Title: Interferon-gamma response of cultured human kidney endothelial cells

Primary human kidney endothelial cells were grown in culture and either left untreated or stimulated with interferon-gamma. This cytokine induces, via STAT1, genes for antigen presentation, for antimicrobial defence and for tryptophan catabolism such as IDO1.

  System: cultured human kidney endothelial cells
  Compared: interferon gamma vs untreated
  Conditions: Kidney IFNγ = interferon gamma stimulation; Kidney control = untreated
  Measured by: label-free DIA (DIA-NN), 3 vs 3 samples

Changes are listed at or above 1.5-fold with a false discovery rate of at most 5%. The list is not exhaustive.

Of 8427 proteins tested, 64 were higher and 4 lower in “Kidney IFNγ” than in “Kidney control”.

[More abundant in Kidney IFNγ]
  IDO1 | 390-fold, 3/3 agree
  GBP4 | 46-fold, 3/3 agree
  GBP1 | 41-fold, 3/3 agree
  GBP6/GBP4 | 34-fold, 3/3 agree
  CTSS | 16-fold, 3/3 agree
  WARS1 | 14-fold, 3/3 agree
  BST2 | 11-fold, 3/3 agree
  GBP2 | 11-fold, 3/3 agree
  PCDH7 | 10-fold, 3/3 agree
  TAP1 | 9.4-fold, 3/3 agree
  XAF1 | 8.5-fold, 3/3 agree
  TNFSF10 | 8.3-fold, 3/3 agree
  FBXO6 | 7.8-fold, 3/3 agree
  APOL2 | 7.5-fold, 3/3 agree
  HLA-B | 7.4-fold, 3/3 agree
  IFIH1 | 7.2-fold, 3/3 agree
  TAP2 | 6.8-fold, 3/3 agree
  STAT1 | 6.6-fold, 3/3 agree
  SP110 | 6.5-fold, 3/3 agree
  CFH | 6.4-fold, 3/3 agree
  SAMD9L | 6.1-fold, 3/3 agree
  RHOBTB3 | 6-fold, 3/3 agree
  STAT2 | 5.3-fold, 3/3 agree
  CLIC2 | 5.3-fold, 3/3 agree
  IL15RA | 5.2-fold, 3/3 agree
  TNFAIP2 | 4.9-fold, 3/3 agree
  LAP3 | 4.6-fold, 3/3 agree
  TRAFD1 | 4.6-fold, 3/3 agree
  CD274 | 4.6-fold, 3/3 agree
  DDX60 | 4.3-fold, 3/3 agree
  JAK2 | 4.3-fold, 3/3 agree
  B2M | 4.3-fold, 3/3 agree
  HLA-C | 4-fold, 3/3 agree
  NUB1 | 3.9-fold, 3/3 agree
  TAPBP | 3.9-fold, 3/3 agree
  ALPK1 | 3.5-fold, 3/3 agree
  RIPK2 | 3.3-fold, 3/3 agree
  SP140L | 3.1-fold, 3/3 agree
  CASP10 | 3.1-fold, 3/3 agree
  HLA-A | 3.1-fold, 3/3 agree
  SAMHD1 | 3.1-fold, 3/3 agree
  PLSCR1 | 3-fold, 3/3 agree
  HLA-E | 2.9-fold, 3/3 agree
  LRCH2 | 2.7-fold, 3/3 agree
  GOLM1 | 2.6-fold, 3/3 agree
  RNF114 | 2.3-fold, 3/3 agree
  SLC12A7 | 2.2-fold, 3/3 agree

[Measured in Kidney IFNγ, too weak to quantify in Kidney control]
  CD74 | 3/3 replicates
  CXCL9 | 3/3 replicates
  HLA-DRA | 3/3 replicates
  SECTM1 | 3/3 replicates
  HLA-DRB1 | 3/3 replicates
  IL18BP | 3/3 replicates
  HLA-F | 3/3 replicates
  UBD | 3/3 replicates
  HLA-DPA1 | 3/3 replicates
  EPSTI1 | 3/3 replicates
  HLA-DMB | 3/3 replicates
  SKAP2 | 3/3 replicates
  CIITA | 3/3 replicates
  BATF2 | 3/3 replicates
  KIF19 | 3/3 replicates
  IL31RA | 3/3 replicates
  GCH1 | 3/3 replicates

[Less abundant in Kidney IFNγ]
  TNFRSF10D | 9.2-fold, 3/3 agree
  GASK1B | 3.1-fold, 3/3 agree
  TNFRSF10B | 2.8-fold, 3/3 agree
  FADS2 | 2.1-fold, 3/3 agree

Indoleamine 2,3-dioxygenase 1 (IDO1) shows by far the largest rise. IDO1 degrades tryptophan and is a classic interferon-gamma target, and it is accompanied by increased tryptophanyl-tRNA synthetase WARS1. The death ligand TNFSF10 (TRAIL) also rises, while its decoy receptor TNFRSF10D falls.